polr2c (DNA-directed RNA polymerase II subunit RPB3), Danio rerio [Q7ZV11]

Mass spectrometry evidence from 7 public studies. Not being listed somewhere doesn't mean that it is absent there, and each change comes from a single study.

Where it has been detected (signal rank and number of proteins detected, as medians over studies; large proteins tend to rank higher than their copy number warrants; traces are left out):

• PAC2 cells  rank 960 of 6400 (1 study)
• larval trunk  rank 950 of 5700 (1 study)
• endothelial cells  rank 1000 of 2000 (1 study)
• liver  rank 2200 of 5200 (1 study)
• embryo  rank 1900 of 3800 (1 study)
• sperm  rank 2400 of 4700 (1 study)
• atrium  rank 3000 of 5300 (1 study)
• ventricle  rank 3300 of 5000 (1 study)